SCO2591 Secreted protein, Streptomyces coelicolor

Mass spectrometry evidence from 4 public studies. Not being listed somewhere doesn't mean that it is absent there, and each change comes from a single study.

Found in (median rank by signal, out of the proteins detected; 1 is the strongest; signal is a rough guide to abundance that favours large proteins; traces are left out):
  cultured cells	rank 440 of 2000 (3 studies, 260 to 750)

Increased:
  strain 2H1I vs wild type [Streptomyces coelicolor colonies grown on SFM agar]: 3.7-fold (n=3)
  strain 9H1A vs wild type [Streptomyces coelicolor colonies grown on SFM agar]: 3.7-fold (n=3)

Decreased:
  wblC deletion vs wild type, both treated with tetracycline [70S ribosome fractions from Streptomyces coelicolor A3(2) wblC deletion mutant cells vs 70S ribosome fractions from wild-type Streptomyces coelicolor A3(2) cells]: 1.8-fold (n=4)